# Bordetella pertussis BP0659, Probable zinc-binding dehydrogenase

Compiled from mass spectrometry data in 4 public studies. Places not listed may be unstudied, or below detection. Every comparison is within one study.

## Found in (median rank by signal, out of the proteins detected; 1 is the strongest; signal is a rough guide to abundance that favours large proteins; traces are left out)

- cultured cells | rank 630 of 1500 (4 studies, 410 to 1000)

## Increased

- hfq deletion vs wild type, both in iron-depleted medium — Bordetella pertussis Tohama I cultured in Steiner-Scholte medium — 5.6× (n=4)

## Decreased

- iron-depleted vs iron-replete medium, wild type — Bordetella pertussis Tohama I cultured in Steiner-Scholte medium — 32× (n=4)
- iron-depleted vs iron-replete medium, hfq mutant — Bordetella pertussis Tohama I cultured in Steiner-Scholte medium — 4.5× (n=4)